## Proximity labelling at PSD95 versus cytosolic TurboID in mouse cortical neurons

TurboID, a promiscuous biotin ligase, was expressed in mouse cortical neurons either fused to PSD95 (Dlg4), the main scaffold of the excitatory postsynaptic density, or free in the cytosol. Proteins biotinylated near each bait were captured on streptavidin and measured by label-free mass spectrometry. Comparing the two shows which proteins sit close to PSD95 rather than simply being abundant in the cytoplasm.

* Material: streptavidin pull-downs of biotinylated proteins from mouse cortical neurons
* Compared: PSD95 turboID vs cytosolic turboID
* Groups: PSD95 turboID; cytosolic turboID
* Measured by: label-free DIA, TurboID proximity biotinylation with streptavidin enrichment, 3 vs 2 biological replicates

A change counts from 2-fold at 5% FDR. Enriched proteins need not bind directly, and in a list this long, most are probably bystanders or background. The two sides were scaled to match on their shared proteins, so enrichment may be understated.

Of 3655 proteins compared, 152 were enriched.

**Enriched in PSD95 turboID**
* Dlg4, Disks large homolog 4 | 35-fold, 3/3 agree
* Prr7, Proline-rich protein 7 | 34-fold, 3/3 agree
* Ildr2, Immunoglobulin-like domain-containing receptor 2 | 17-fold, 3/3 agree
* Lrrc4, Leucine-rich repeat-containing protein 4 | 17-fold, 3/3 agree
* Syngap1, Ras/Rap GTPase-activating protein SynGAP | 16-fold, 3/3 agree
* Lrrc4b, Leucine-rich repeat-containing protein 4B | 13-fold, 3/3 agree
* Arc, Activity-regulated cytoskeleton-associated protein | 13-fold, 3/3 agree
* Baiap2, BAR/IMD domain-containing adapter protein 2 | 12-fold, 3/3 agree
* Cdkl5, Cyclin-dependent kinase-like 5 | 11-fold, 3/3 agree
* Dok6, Docking protein 6 | 10-fold, 3/3 agree
* Elfn1, Protein ELFN1 | 9.9-fold, 3/3 agree
* Lrrc4c, Leucine-rich repeat-containing protein 4C | 9.9-fold, 3/3 agree
* Shisa6, Protein shisa-6 | 9.4-fold, 3/3 agree
* Grin2b, Glutamate receptor ionotropic, NMDA 2B | 9.3-fold, 3/3 agree
* Iqsec2, IQ motif and SEC7 domain-containing protein 2 | 8.9-fold, 3/3 agree
* Dlg3, Disks large homolog 3 | 8.8-fold, 3/3 agree
* Grin2a, Glutamate receptor ionotropic, NMDA 2A | 8.8-fold, 3/3 agree
* Dlg2, Disks large homolog 2 | 8.4-fold, 3/3 agree
* Dlgap2, Disks large-associated protein 2 | 8.3-fold, 3/3 agree
* Anks1b, Ankyrin repeat and sterile alpha motif domain-containing protein 1B | 8.3-fold, 3/3 agree
* Adgrb1, Adhesion G protein-coupled receptor B1 | 8.2-fold, 3/3 agree
* Dlgap4, Disks large-associated protein 4 | 7.6-fold, 3/3 agree
* Cacng8, Voltage-dependent calcium channel gamma-8 subunit | 7.2-fold, 3/3 agree
* Shisa7, Protein shisa-7 | 7.1-fold, 3/3 agree
* Neto1, Neuropilin and tolloid-like protein 1 | 7.1-fold, 3/3 agree
* Pdzrn3, E3 ubiquitin-protein ligase PDZRN3 | 7-fold, 3/3 agree
* Erbb4, Receptor tyrosine-protein kinase erbB-4 | 7-fold, 3/3 agree
* Cnksr2, Connector enhancer of kinase suppressor of ras 2 | 6.6-fold, 3/3 agree
* Sh3kbp1, SH3 domain-containing kinase-binding protein 1 | 6.6-fold, 3/3 agree
* Adgrb3, Adhesion G protein-coupled receptor B3 | 6.6-fold, 3/3 agree
* Il1rapl2, X-linked interleukin-1 receptor accessory protein-like 2 | 6.6-fold, 3/3 agree
* Dlgap3, Disks large-associated protein 3 | 6.5-fold, 3/3 agree
* Tamalin, General receptor for phosphoinositides 1-associated scaffold protein | 6.3-fold, 3/3 agree
* Cacng3, Voltage-dependent calcium channel gamma-3 subunit | 6.2-fold, 3/3 agree
* Adgrb2, Adhesion G protein-coupled receptor B2 | 6.1-fold, 3/3 agree
* Shank1, SH3 and multiple ankyrin repeat domains protein 1 | 6-fold, 3/3 agree
* Adgra1, Adhesion G protein-coupled receptor A1 | 6-fold, 3/3 agree
* Frmpd3, FERM and PDZ domain-containing 3 | 5.7-fold, 3/3 agree
* Ppp1r16b, Protein phosphatase 1 regulatory inhibitor subunit 16B | 5.5-fold, 3/3 agree
* Lsm11, U7 snRNA-associated Sm-like protein LSm11 | 5.4-fold, 3/3 agree
* Tmem132b, Transmembrane protein 132B | 5.4-fold, 3/3 agree
* Grid2, Glutamate receptor ionotropic, delta-2 | 5.3-fold, 3/3 agree
* Elfn2, Protein phosphatase 1 regulatory subunit 29 | 5.2-fold, 3/3 agree
* Slitrk5, SLIT and NTRK-like protein 5 | 5-fold, 3/3 agree
* Hunk, Hormonally up-regulated neu tumor-associated kinase | 4.9-fold, 3/3 agree
* Lrrc7, Leucine-rich repeat-containing protein 7 | 4.7-fold, 3/3 agree
* Cyth3, Cytohesin-3 | 4.7-fold, 3/3 agree
* Cacng2, Voltage-dependent calcium channel gamma-2 subunit | 4.6-fold, 3/3 agree
* Epb41l4b, Band 4.1-like protein 4B | 4.6-fold, 3/3 agree
* Shank3, SH3 and multiple ankyrin repeat domains protein 3 | 4.5-fold, 3/3 agree
* Actbl2, Beta-actin-like protein 2 | 4.3-fold, 3/3 agree
* Dab2ip, Disabled homolog 2-interacting protein | 4.3-fold, 3/3 agree
* Erbin, Erbin | 4.3-fold, 3/3 agree
* Nlgn2, Neuroligin-2 | 4.3-fold, 3/3 agree
* Gucy1a2, Guanylate cyclase | 4.2-fold, 3/3 agree
* Shisa9, Protein shisa-9 | 4.2-fold, 3/3 agree
* Grid1, Glutamate receptor ionotropic, delta-1 | 4-fold, 3/3 agree
* Cit, Citron Rho-interacting kinase | 3.9-fold, 3/3 agree
* Zdhhc8, Palmitoyltransferase ZDHHC8 | 3.9-fold, 3/3 agree
* Fnbp1l, Formin-binding protein 1-like | 3.9-fold, 3/3 agree
* Nck2, Cytoplasmic protein NCK2 | 3.8-fold, 3/3 agree
* Prickle1, Prickle-like protein 1 | 3.8-fold, 3/3 agree
* Dlgap1, Disks large-associated protein 1 | 3.8-fold, 3/3 agree
* Nlgn1, Neuroligin-1 | 3.8-fold, 3/3 agree
* Frmpd4, FERM and PDZ domain-containing protein 4 | 3.7-fold, 3/3 agree
* Dlg1, Disks large homolog 1 | 3.6-fold, 3/3 agree
* Dock4, Dedicator of cytokinesis protein 4 | 3.6-fold, 3/3 agree
* Krt19, Keratin, type I cytoskeletal 19 | 3.5-fold, 3/3 agree
* Arhgap39, Rho GTPase-activating protein 39 | 3.4-fold, 3/3 agree
* Sorcs1, VPS10 domain-containing receptor SorCS1 | 3.3-fold, 3/3 agree
* Kcnj4, Inward rectifier potassium channel 4 | 3.2-fold, 3/3 agree
* Pof1b, Protein POF1B | 3.1-fold, 3/3 agree
* Lzts3, Leucine zipper putative tumor suppressor 3 | 3.1-fold, 3/3 agree
* Iqsec1, IQ motif and SEC7 domain-containing protein 1 | 3.1-fold, 3/3 agree
* Plppr4, Phospholipid phosphatase-related protein type 4 | 3.1-fold, 3/3 agree
* Dock3, Dedicator of cytokinesis protein 3 | 3.1-fold, 3/3 agree
* Cyth2, Cytohesin-2 | 3-fold, 3/3 agree
* Begain, Brain-enriched guanylate kinase-associated protein | 3-fold, 3/3 agree
* Stox2, Storkhead-box protein 2 | 3-fold, 3/3 agree
* Tanc2, Protein TANC2 | 2.9-fold, 3/3 agree
* Tanc1, Protein TANC1 | 2.9-fold, 3/3 agree
* Frs3, Fibroblast growth factor receptor substrate 3 | 2.9-fold, 3/3 agree
* Slitrk2, SLIT and NTRK-like protein 2 | 2.8-fold, 3/3 agree
* Neto2, Neuropilin and tolloid-like protein 2 | 2.8-fold, 3/3 agree
* Gria2, Glutamate receptor 2 | 2.8-fold, 3/3 agree
* Spred2, Sprouty-related, EVH1 domain-containing protein 2 | 2.8-fold, 3/3 agree
* Sdr9c7, Short-chain dehydrogenase/reductase family 9C member 7 | 2.7-fold, 3/3 agree
* Slc1a3, Excitatory amino acid transporter 1 | 2.7-fold, 3/3 agree
* Jup, Junction plakoglobin | 2.7-fold, 3/3 agree
* Magi3, Membrane-associated guanylate kinase, WW and PDZ domain-containing protein 3 | 2.7-fold, 3/3 agree
* Dnajb5, DnaJ homolog subfamily B member 5 | 2.6-fold, 3/3 agree
* Insrr, Insulin receptor-related protein | 2.6-fold, 3/3 agree
* Dzank1, Double zinc ribbon and ankyrin repeat-containing protein 1 | 2.6-fold, 3/3 agree
* Kcna3, Potassium voltage-gated channel subfamily A member 3 | 2.6-fold, 3/3 agree
* Dsp, Desmoplakin | 2.6-fold, 3/3 agree
* Nccrp1, F-box only protein 50 | 2.6-fold, 3/3 agree
* Gria1, Glutamate receptor 1 | 2.5-fold, 3/3 agree
* Rps24, Small ribosomal subunit protein eS24 | 2.5-fold, 3/3 agree
* Ntrk3, NT-3 growth factor receptor | 2.5-fold, 3/3 agree
* Mib2, E3 ubiquitin-protein ligase MIB2 | 2.5-fold, 3/3 agree
* Adam22, Disintegrin and metalloproteinase domain-containing protein 22 | 2.4-fold, 3/3 agree
* Prps2, Ribose-phosphate pyrophosphokinase 2 | 2.4-fold, 3/3 agree
* Sipa1l1, Signal-induced proliferation-associated 1-like protein 1 | 2.4-fold, 3/3 agree
* Kcnab3, Potassium voltage-gated channel, shaker-related subfamily, beta member 3 | 2.4-fold, 3/3 agree
* Csnk1a1, Casein kinase I isoform alpha | 2.4-fold, 3/3 agree
* Csnk1d, Casein kinase I isoform delta | 2.4-fold, 3/3 agree
* Cpeb2, Cytoplasmic polyadenylation element-binding protein 2 | 2.3-fold, 3/3 agree
* Cdk17, Cyclin-dependent kinase 17 | 2.3-fold, 3/3 agree
* Phactr1, Phosphatase and actin regulator 1 | 2.3-fold, 3/3 agree
* Cdk18, Cyclin-dependent kinase 18 | 2.3-fold, 3/3 agree
* Ajm1, Apical junction component 1 homolog | 2.3-fold, 3/3 agree
* Synj2bp, Synaptojanin-2-binding protein | 2.3-fold, 3/3 agree
* Exph5, Exophilin-5 | 2.3-fold, 3/3 agree
* Cyld, Ubiquitin carboxyl-terminal hydrolase CYLD | 2.2-fold, 3/3 agree
* Rmdn1, Regulator of microtubule dynamics protein 1 | 2.2-fold, 3/3 agree
* Sipa1l2, Signal-induced proliferation-associated 1-like protein 2 | 2.2-fold, 3/3 agree
* Kalrn, Kalirin | 2.2-fold, 3/3 agree
* Cc2d1a, Coiled-coil and C2 domain-containing protein 1A | 2.2-fold, 3/3 agree
* Tnik, Traf2 and NCK-interacting protein kinase | 2.2-fold, 3/3 agree
* Sipa1l3, Signal-induced proliferation-associated 1-like protein 3 | 2.2-fold, 3/3 agree
* Mink1, Misshapen-like kinase 1 | 2.2-fold, 3/3 agree
* Fn3krp, Ketosamine-3-kinase | 2.2-fold, 3/3 agree
* Il1rapl1, Interleukin-1 receptor accessory protein-like 1 | 2.2-fold, 3/3 agree
* Nyap1, Neuronal tyrosine-phosphorylated phosphoinositide-3-kinase adapter 1 | 2.2-fold, 3/3 agree
* Trim66, Tripartite motif-containing protein 66 | 2.2-fold, 3/3 agree
* Pkp1, Plakophilin-1 | 2.2-fold, 3/3 agree
* Prickle2, Prickle-like protein 2 | 2.1-fold, 3/3 agree
* Hbb-bs, Beta-globin | 2.1-fold, 3/3 agree
* Ablim1, Actin-binding LIM protein 1 | 2.1-fold, 3/3 agree
* Prag1, Inactive tyrosine-protein kinase PRAG1 | 2.1-fold, 3/3 agree
* Rps7, Small ribosomal subunit protein eS7 | 2.1-fold, 3/3 agree
* Mfn1, Mitofusin-1 | 2.1-fold, 3/3 agree
* Capn1, Calpain-1 catalytic subunit | 2.1-fold, 3/3 agree
* Snx27, Sorting nexin-27 | 2-fold, 3/3 agree
* Nebl, LIM zinc-binding domain-containing Nebulette | 2-fold, 3/3 agree
* Tmem222, Transmembrane protein 222 | 2-fold, 3/3 agree
* Sh3d19, SH3 domain-containing protein 19 | 2-fold, 3/3 agree
* Mrpl15, Large ribosomal subunit protein uL15m | 2-fold, 3/3 agree
* Trim9, E3 ubiquitin-protein ligase TRIM9 | 2-fold, 3/3 agree

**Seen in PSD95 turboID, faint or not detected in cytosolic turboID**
* Cpa4, Carboxypeptidase A4 | 3/3 replicates
* Cblb, E3 ubiquitin-protein ligase CBL-B | 3/3 replicates
* Rgs17, Regulator of G-protein signaling 17 | 3/3 replicates
* Atp6v0a1, V-type proton ATPase subunit a | 3/3 replicates
* Atp6v1d, V-type proton ATPase subunit D | 3/3 replicates
* Carhsp1, Calcium-regulated heat stable protein 1 | 3/3 replicates
* Prr16, Protein Largen | 3/3 replicates
* Psmb4, Proteasome subunit beta type-4 | 3/3 replicates
* Synj2, Synaptojanin-2 | 3/3 replicates
* Hectd2, Probable E3 ubiquitin-protein ligase HECTD2 | 3/3 replicates
* Lats1, Serine/threonine-protein kinase LATS1 | 3/3 replicates
* Dtnb, Dystrobrevin beta | 3/3 replicates
* Cth, Cystathionine gamma-lyase | 3/3 replicates

The most enriched proteins are core postsynaptic density components: MAGUK scaffolds (Dlg2, Dlg3, Dlg4), Dlgap2/4, SynGAP, the NMDA receptor subunits Grin2a and Grin2b, and AMPA and kainate receptor auxiliary proteins (Cacng8, Shisa6, Shisa7, Neto1). Synaptic adhesion proteins such as Lrrc4, Lrrc4b, Lrrc4c, Elfn1 and Slitrk5 also rank highly. Part of the Dlg4 signal comes from the bait fusion itself, and enrichment reflects proximity to the bait rather than abundance.